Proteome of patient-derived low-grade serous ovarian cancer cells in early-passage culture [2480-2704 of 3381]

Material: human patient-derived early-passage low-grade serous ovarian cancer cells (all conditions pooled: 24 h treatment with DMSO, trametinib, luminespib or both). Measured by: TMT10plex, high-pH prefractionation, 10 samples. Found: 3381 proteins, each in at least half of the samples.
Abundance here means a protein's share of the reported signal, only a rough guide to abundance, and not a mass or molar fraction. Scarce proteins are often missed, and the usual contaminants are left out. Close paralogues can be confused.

2480. NKRF NF-kappa-B-repressing factor [O15226] [21 ppm]
2481. PPP6R1 Serine/threonine-protein phosphatase 6 regulatory subunit 1 [Q9UPN7] [21 ppm]
2482. S100A6 Protein S100-A6 [P06703] [21 ppm]
2483. SLC27A1 Long-chain fatty acid transport protein 1 [Q6PCB7] [21 ppm]
2484. QTRT2 Queuine tRNA-ribosyltransferase accessory subunit 2 [Q9H974] [21 ppm]
2485. ATP9A Probable phospholipid-transporting ATPase IIA [O75110] [21 ppm]
2486. HLA-C HLA class I histocompatibility antigen, C alpha chain [P10321] [21 ppm]
2487. CLDN7 Claudin-7 [O95471] [21 ppm]
2488. EPG5 Ectopic P granules protein 5 homolog [Q9HCE0] [21 ppm]
2489. NOL12 Nucleolar protein 12 [Q9UGY1] [21 ppm]
2490. ZER1 Protein zer-1 homolog [Q7Z7L7] [21 ppm]
2491. MRPL24 Large ribosomal subunit protein uL24m [Q96A35] [21 ppm]
2492. FBXO7 F-box only protein 7 [Q9Y3I1] [21 ppm]
2493. ARMC8 Armadillo repeat-containing protein 8 [Q8IUR7] [21 ppm]
2494. SLC43A3 Equilibrative nucleobase transporter 1 [Q8NBI5] [21 ppm]
2495. FITM2 Acyl-coenzyme A diphosphatase FITM2 [Q8N6M3] [21 ppm]
2496. GTF2B Transcription initiation factor IIB [Q00403] [21 ppm]
2497. KIF3A Kinesin-like protein KIF3A [Q9Y496] [21 ppm]
2498. AGTRAP Type-1 angiotensin II receptor-associated protein [Q6RW13] [21 ppm]
2499. MTRR Methionine synthase reductase [Q9UBK8] [21 ppm]
2500. PPP2R5E Serine/threonine-protein phosphatase 2A 56 kDa regulatory subunit epsilon isoform [Q16537] [21 ppm]
2501. DNAJC2 DnaJ homolog subfamily C member 2 [Q99543] [21 ppm]
2502. ZFC3H1 Zinc finger C3H1 domain-containing protein [O60293] [20 ppm]
2503. FUCA2 Plasma alpha-L-fucosidase [Q9BTY2] [20 ppm]
2504. ATP13A3 Polyamine-transporting ATPase 13A3 [Q9H7F0] [20 ppm]
2505. ARHGEF12 Rho guanine nucleotide exchange factor 12 [Q9NZN5] [20 ppm]
2506. EPS15 Epidermal growth factor receptor substrate 15 [P42566] [20 ppm]
2507. LUC7L Putative RNA-binding protein Luc7-like 1 [Q9NQ29] [20 ppm]
2508. TMEM87B Transmembrane protein 87B [Q96K49] [20 ppm]
2509. PRSS8 Prostasin [Q16651] [20 ppm]
2510. PIK3AP1 Phosphoinositide 3-kinase adapter protein 1 [Q6ZUJ8] [20 ppm]
2511. GRK2 Beta-adrenergic receptor kinase 1 [P25098] [20 ppm]
2512. ATP11C Phospholipid-transporting ATPase IG [Q8NB49] [20 ppm]
2513. RABEP1 Rab GTPase-binding effector protein 1 [Q15276] [20 ppm]
2514. WBP2 WW domain-binding protein 2 [Q969T9] [20 ppm]
2515. VARS2 Valine--tRNA ligase, mitochondrial [Q5ST30] [20 ppm]
2516. SLC30A6 Zinc transporter 6 [Q6NXT4] [20 ppm]
2517. HOOK1 Protein Hook homolog 1 [Q9UJC3] [20 ppm]
2518. MPV17 Mitochondrial inner membrane protein Mpv17 [P39210] [20 ppm]
2519. NDUFAF7 Protein arginine methyltransferase NDUFAF7, mitochondrial [Q7L592] [20 ppm]
2520. ZC3H7A Zinc finger CCCH domain-containing protein 7A [Q8IWR0] [20 ppm]
2521. ORC2 Origin recognition complex subunit 2 [Q13416] [20 ppm]
2522. CBS Cystathionine beta-synthase [P35520] [20 ppm]
2523. MT-CO1 Cytochrome c oxidase subunit 1 [P00395] [20 ppm]
2524. OXR1 Oxidation resistance protein 1 [Q8N573] [20 ppm]
2525. ACOX3 Peroxisomal acyl-coenzyme A oxidase 3 [O15254] [20 ppm]
2526. CIT Citron Rho-interacting kinase [O14578] [20 ppm]
2527. ZNF148 Zinc finger protein 148 [Q9UQR1] [20 ppm]
2528. GBA1 Lysosomal acid glucosylceramidase [P04062] [20 ppm]
2529. RAB9A Ras-related protein Rab-9A [P51151] [20 ppm]
2530. GRHL2 Grainyhead-like protein 2 homolog [Q6ISB3] [20 ppm]
2531. RAPGEF6 Rap guanine nucleotide exchange factor 6 [Q8TEU7] [20 ppm]
2532. APP Amyloid-beta precursor protein [P05067] [20 ppm]
2533. FABP5/FABP5P3 Fatty acid-binding protein 5 [Q01469] [20 ppm]
2534. ATP5F1D ATP synthase F(1) complex subunit delta, mitochondrial [P30049] [20 ppm]
2535. MINDY2 Ubiquitin carboxyl-terminal hydrolase MINDY-2 [Q8NBR6] [20 ppm]
2536. SLFN13 Schlafen family member 13 [Q68D06] [20 ppm]
2537. MPI Mannose-6-phosphate isomerase [P34949] [20 ppm]
2538. CDS1 Phosphatidate cytidylyltransferase 1 [Q92903] [20 ppm]
2539. CDC23 Cell division cycle protein 23 homolog [Q9UJX2] [20 ppm]
2540. AGPAT5 1-acyl-sn-glycerol-3-phosphate acyltransferase epsilon [Q9NUQ2] [20 ppm]
2541. SPTBN2 Spectrin beta chain, non-erythrocytic 2 [O15020] [20 ppm]
2542. SMARCB1 SWI/SNF-related matrix-associated actin-dependent regulator of chromatin subfamily B member 1 [Q12824] [20 ppm]
2543. MFF Mitochondrial fission factor [Q9GZY8] [19 ppm]
2544. GPHN Gephyrin [Q9NQX3] [19 ppm]
2545. TRAPPC8 Trafficking protein particle complex subunit 8 [Q9Y2L5] [19 ppm]
2546. TRIM11 E3 ubiquitin-protein ligase TRIM11 [Q96F44] [19 ppm]
2547. DNAJC25 DnaJ homolog subfamily C member 25 [Q9H1X3] [19 ppm]
2548. RSL24D1 Probable ribosome biogenesis protein RLP24 [Q9UHA3] [19 ppm]
2549. NDOR1 NADPH-dependent diflavin oxidoreductase 1 [Q9UHB4] [19 ppm]
2550. XPNPEP3 Xaa-Pro aminopeptidase 3 [Q9NQH7] [19 ppm]
2551. HEATR5A HEAT repeat-containing protein 5A [Q86XA9] [19 ppm]
2552. PIK3CA Phosphatidylinositol 4,5-bisphosphate 3-kinase catalytic subunit alpha isoform [P42336] [19 ppm]
2553. ATAD2 ATPase family AAA domain-containing protein 2 [Q6PL18] [19 ppm]
2554. TANGO6 Transport and Golgi organization protein 6 homolog [Q9C0B7] [19 ppm]
2555. LEMD3 Inner nuclear membrane protein Man1 [Q9Y2U8] [19 ppm]
2556. PELO Protein pelota homolog [Q9BRX2] [19 ppm]
2557. TENT4B Terminal nucleotidyltransferase 4B [Q8NDF8] [19 ppm]
2558. PPA2 Inorganic pyrophosphatase 2, mitochondrial [Q9H2U2] [19 ppm]
2559. PRPF31 U4/U6 small nuclear ribonucleoprotein Prp31 [Q8WWY3] [19 ppm]
2560. HEATR5B HEAT repeat-containing protein 5B [Q9P2D3] [19 ppm]
2561. RNASEH2B Ribonuclease H2 subunit B [Q5TBB1] [19 ppm]
2562. SBF1 Myotubularin-related protein 5 [O95248] [19 ppm]
2563. USP34 Ubiquitin carboxyl-terminal hydrolase 34 [Q70CQ2] [19 ppm]
2564. MON1B Vacuolar fusion protein MON1 homolog B [Q7L1V2] [19 ppm]
2565. SMURF2 E3 ubiquitin-protein ligase SMURF2 [Q9HAU4] [19 ppm]
2566. NUDT1 Oxidized purine nucleoside triphosphate hydrolase [P36639] [19 ppm]
2567. SLC1A5 Neutral amino acid transporter B(0) [Q15758] [19 ppm]
2568. SERPINB5 Serpin B5 [P36952] [19 ppm]
2569. ATG4A Cysteine protease ATG4A [Q8WYN0] [19 ppm]
2570. TFG Protein TFG [Q92734] [19 ppm]
2571. TBC1D8 TBC1 domain family member 8 [O95759] [19 ppm]
2572. KBTBD11 Kelch repeat and BTB domain-containing protein 11 [O94819] [19 ppm]
2573. PNPLA8 Calcium-independent phospholipase A2-gamma [Q9NP80] [19 ppm]
2574. ACTR1B Beta-centractin [P42025] [19 ppm]
2575. GET4 Golgi to ER traffic protein 4 homolog [Q7L5D6] [19 ppm]
2576. APPL2 DCC-interacting protein 13-beta [Q8NEU8] [18 ppm]
2577. SRP14 Signal recognition particle 14 kDa protein [P37108] [18 ppm]
2578. TMEM214 Transmembrane protein 214 [Q6NUQ4] [18 ppm]
2579. ZBTB10 Zinc finger and BTB domain-containing protein 10 [Q96DT7] [18 ppm]
2580. TIAL1 Nucleolysin TIAR [Q01085] [18 ppm]
2581. ZFYVE16 Zinc finger FYVE domain-containing protein 16 [Q7Z3T8] [18 ppm]
2582. FDXR NADPH:adrenodoxin oxidoreductase, mitochondrial [P22570] [18 ppm]
2583. NDUFA13 NADH dehydrogenase [ubiquinone] 1 alpha subcomplex subunit 13 [Q9P0J0] [18 ppm]
2584. GSTK1 Glutathione S-transferase kappa 1 [Q9Y2Q3] [18 ppm]
2585. MAPK9 Mitogen-activated protein kinase 9 [P45984] [18 ppm]
2586. NKTR NK-tumor recognition protein [P30414] [18 ppm]
2587. CYP7B1 Cytochrome P450 7B1 [O75881] [18 ppm]
2588. CDC42BPA Serine/threonine-protein kinase MRCK alpha [Q5VT25] [18 ppm]
2589. WDR4 tRNA (guanine-N(7)-)-methyltransferase non-catalytic subunit WDR4 [P57081] [18 ppm]
2590. GTPBP1 GTP-binding protein 1 [O00178] [18 ppm]
2591. TAF1/TAF1L Transcription initiation factor TFIID subunit 1 [P21675] [18 ppm]
2592. CTSS Cathepsin S [P25774] [18 ppm]
2593. CHTF18 Chromosome transmission fidelity protein 18 homolog [Q8WVB6] [18 ppm]
2594. MAP1S Microtubule-associated protein 1S [Q66K74] [18 ppm]
2595. CPNE2 Copine-2 [Q96FN4] [18 ppm]
2596. KCMF1 E3 ubiquitin-protein ligase KCMF1 [Q9P0J7] [18 ppm]
2597. VPS16 Vacuolar protein sorting-associated protein 16 homolog [Q9H269] [18 ppm]
2598. RPL8 Large ribosomal subunit protein uL2 [P62917] [18 ppm]
2599. CLEC16A Protein CLEC16A [Q2KHT3] [18 ppm]
2600. NSRP1 Nuclear speckle splicing regulatory protein 1 [Q9H0G5] [18 ppm]
2601. CHCHD3 MICOS complex subunit MIC19 [Q9NX63] [18 ppm]
2602. CNN2 Calponin-2 [Q99439] [18 ppm]
2603. POLR2G DNA-directed RNA polymerase II subunit RPB7 [P62487] [18 ppm]
2604. MAPK13 Mitogen-activated protein kinase 13 [O15264] [18 ppm]
2605. EHD2 EH domain-containing protein 2 [Q9NZN4] [18 ppm]
2606. MTMR12 Myotubularin-related protein 12 [Q9C0I1] [18 ppm]
2607. AARS2 Alanine--tRNA ligase, mitochondrial [Q5JTZ9] [18 ppm]
2608. CYB5B Cytochrome b5 type B [O43169] [17 ppm]
2609. ZC3H7B Zinc finger CCCH domain-containing protein 7B [Q9UGR2] [17 ppm]
2610. RASA3 Ras GTPase-activating protein 3 [Q14644] [17 ppm]
2611. FTO Alpha-ketoglutarate-dependent dioxygenase FTO [Q9C0B1] [17 ppm]
2612. CHEK2 Serine/threonine-protein kinase Chk2 [O96017] [17 ppm]
2613. CFAP20 Cilia- and flagella-associated protein 20 [Q9Y6A4] [17 ppm]
2614. AMFR E3 ubiquitin-protein ligase AMFR [Q9UKV5] [17 ppm]
2615. NR2F6 Nuclear receptor subfamily 2 group F member 6 [P10588] [17 ppm]
2616. SNX8 Sorting nexin-8 [Q9Y5X2] [17 ppm]
2617. MGAT5 Alpha-1,6-mannosylglycoprotein 6-beta-N-acetylglucosaminyltransferase A [Q09328] [17 ppm]
2618. PDHA1 Pyruvate dehydrogenase E1 component subunit alpha, somatic form, mitochondrial [P08559] [17 ppm]
2619. BUB1B Mitotic checkpoint serine/threonine-protein kinase BUB1 beta [O60566] [17 ppm]
2620. ABHD12 Lysophosphatidylserine lipase ABHD12 [Q8N2K0] [17 ppm]
2621. SSH3 Protein phosphatase Slingshot homolog 3 [Q8TE77] [17 ppm]
2622. URGCP Up-regulator of cell proliferation [Q8TCY9] [17 ppm]
2623. IVNS1ABP Influenza virus NS1A-binding protein [Q9Y6Y0] [17 ppm]
2624. FAM111B Serine protease FAM111B [Q6SJ93] [17 ppm]
2625. EDRF1 Erythroid differentiation-related factor 1 [Q3B7T1] [17 ppm]
2626. LARP4 La-related protein 4 [Q71RC2] [17 ppm]
2627. OTUD4 OTU domain-containing protein 4 [Q01804] [17 ppm]
2628. SMPDL3B Acid sphingomyelinase-like phosphodiesterase 3b [Q92485] [17 ppm]
2629. INTS15 Integrator complex subunit 15 [Q96N11] [17 ppm]
2630. TMEM14C Transmembrane protein 14C [Q9P0S9] [17 ppm]
2631. INTS7 Integrator complex subunit 7 [Q9NVH2] [17 ppm]
2632. FN3KRP Ketosamine-3-kinase [Q9HA64] [17 ppm]
2633. TOE1 Target of EGR1 protein 1 [Q96GM8] [17 ppm]
2634. ARRDC1 Arrestin domain-containing protein 1 [Q8N5I2] [17 ppm]
2635. CAPN5 Calpain-5 [O15484] [17 ppm]
2636. AAGAB Alpha- and gamma-adaptin-binding protein p34 [Q6PD74] [17 ppm]
2637. SCAMP4 Secretory carrier-associated membrane protein 4 [Q969E2] [17 ppm]
2638. APOL2 Apolipoprotein L2 [Q9BQE5] [17 ppm]
2639. LRRC1 Leucine-rich repeat-containing protein 1 [Q9BTT6] [17 ppm]
2640. EFL1 Elongation factor-like GTPase 1 [Q7Z2Z2] [17 ppm]
2641. CD55 Complement decay-accelerating factor [P08174] [16 ppm]
2642. AAK1 AP2-associated protein kinase 1 [Q2M2I8] [16 ppm]
2643. LACTB Serine beta-lactamase-like protein LACTB, mitochondrial [P83111] [16 ppm]
2644. RCCD1 RCC1 domain-containing protein 1 [A6NED2] [16 ppm]
2645. DDX11L8/DDX12P/DDX11 Putative ATP-dependent DNA helicase DDX11-like protein 8 [A8MPP1] [16 ppm]
2646. ANXA7 Annexin A7 [P20073] [16 ppm]
2647. AKT1 RAC-alpha serine/threonine-protein kinase [P31749] [16 ppm]
2648. H6PD GDH/6PGL endoplasmic bifunctional protein [O95479] [16 ppm]
2649. NUDT19 Acyl-coenzyme A diphosphatase NUDT19 [A8MXV4] [16 ppm]
2650. TBPL1 TATA box-binding protein-like 1 [P62380] [16 ppm]
2651. WNT7A Protein Wnt-7a [O00755] [16 ppm]
2652. ARFGAP2 ADP-ribosylation factor GTPase-activating protein 2 [Q8N6H7] [16 ppm]
2653. TP53BP2 Apoptosis-stimulating of p53 protein 2 [Q13625] [16 ppm]
2654. DSG2 Desmoglein-2 [Q14126] [16 ppm]
2655. FN1 Fibronectin [P02751] [16 ppm]
2656. ANKRD52 Serine/threonine-protein phosphatase 6 regulatory ankyrin repeat subunit C [Q8NB46] [16 ppm]
2657. ECSIT Evolutionarily conserved signaling intermediate in Toll pathway, mitochondrial [Q9BQ95] [16 ppm]
2658. HACL1 2-hydroxyacyl-CoA lyase 1 [Q9UJ83] [16 ppm]
2659. HACD4 Very-long-chain (3R)-3-hydroxyacyl-CoA dehydratase 4 [Q5VWC8] [16 ppm]
2660. PRDX5 Peroxiredoxin-5, mitochondrial [P30044] [16 ppm]
2661. EDC3 Enhancer of mRNA-decapping protein 3 [Q96F86] [16 ppm]
2662. B3GALT6 Beta-1,3-galactosyltransferase 6 [Q96L58] [16 ppm]
2663. TMEM115 Transmembrane protein 115 [Q12893] [16 ppm]
2664. XIAP E3 ubiquitin-protein ligase XIAP [P98170] [16 ppm]
2665. PRIM1 DNA primase small subunit [P49642] [16 ppm]
2666. RABIF Guanine nucleotide exchange factor MSS4 [P47224] [16 ppm]
2667. LPIN1 Phosphatidate phosphatase LPIN1 [Q14693] [16 ppm]
2668. AGAP3 Arf-GAP with GTPase, ANK repeat and PH domain-containing protein 3 [Q96P47] [16 ppm]
2669. SH3BGRL2 SH3 domain-binding glutamic acid-rich-like protein 2 [Q9UJC5] [16 ppm]
2670. TXNRD3 Thioredoxin reductase 3 [Q86VQ6] [16 ppm]
2671. UQCC1 Ubiquinol-cytochrome c reductase complex assembly factor 1 [Q9NVA1] [16 ppm]
2672. ITPA Inosine triphosphate pyrophosphatase [Q9BY32] [16 ppm]
2673. GTPBP10 GTP-binding protein 10 [A4D1E9] [16 ppm]
2674. SLC35E1 Solute carrier family 35 member E1 [Q96K37] [16 ppm]
2675. RTN3 Reticulon-3 [O95197] [16 ppm]
2676. TRAM1 Translocating chain-associated membrane protein 1 [Q15629] [16 ppm]
2677. ARFRP1 ADP-ribosylation factor-related protein 1 [Q13795] [16 ppm]
2678. SMARCA1 SWI/SNF-related matrix-associated actin-dependent regulator of chromatin subfamily A member 1 [P28370] [16 ppm]
2679. DYM Dymeclin [Q7RTS9] [16 ppm]
2680. USP13 Ubiquitin carboxyl-terminal hydrolase 13 [Q92995] [16 ppm]
2681. TOR1A Torsin-1A [O14656] [16 ppm]
2682. POFUT2 GDP-fucose protein O-fucosyltransferase 2 [Q9Y2G5] [16 ppm]
2683. GDAP1 Ganglioside-induced differentiation-associated protein 1 [Q8TB36] [16 ppm]
2684. KIAA2013 Uncharacterized protein KIAA2013 [Q8IYS2] [16 ppm]
2685. HYCC1 Hyccin [Q9BYI3] [16 ppm]
2686. ATRX Transcriptional regulator ATRX [P46100] [16 ppm]
2687. HAUS6 HAUS augmin-like complex subunit 6 [Q7Z4H7] [16 ppm]
2688. DGKA Diacylglycerol kinase alpha [P23743] [15 ppm]
2689. TUT4 Terminal uridylyltransferase 4 [Q5TAX3] [15 ppm]
2690. KPNA6 Importin subunit alpha-7 [O60684] [15 ppm]
2691. NPC2 NPC intracellular cholesterol transporter 2 [P61916] [15 ppm]
2692. ACP1 Low molecular weight phosphotyrosine protein phosphatase [P24666] [15 ppm]
2693. PRKACA cAMP-dependent protein kinase catalytic subunit alpha [P17612] [15 ppm]
2694. PLEKHG3 Pleckstrin homology domain-containing family G member 3 [A1L390] [15 ppm]
2695. NEK7/NEK6 Serine/threonine-protein kinase Nek7 [Q8TDX7] [15 ppm]
2696. SPAG5 Sperm-associated antigen 5 [Q96R06] [15 ppm]
2697. PDLIM5 PDZ and LIM domain protein 5 [Q96HC4] [15 ppm]
2698. COX6C Cytochrome c oxidase subunit 6C [P09669] [15 ppm]
2699. CLYBL Citramalyl-CoA lyase, mitochondrial [Q8N0X4] [15 ppm]
2700. TSC2 Tuberin [P49815] [15 ppm]
2701. MAPRE1 Microtubule-associated protein RP/EB family member 1 [Q15691] [15 ppm]
2702. CHERP Calcium homeostasis endoplasmic reticulum protein [Q8IWX8] [15 ppm]
2703. PPOX Protoporphyrinogen oxidase [P50336] [15 ppm]
2704. TBCC Tubulin-specific chaperone C [Q15814] [15 ppm]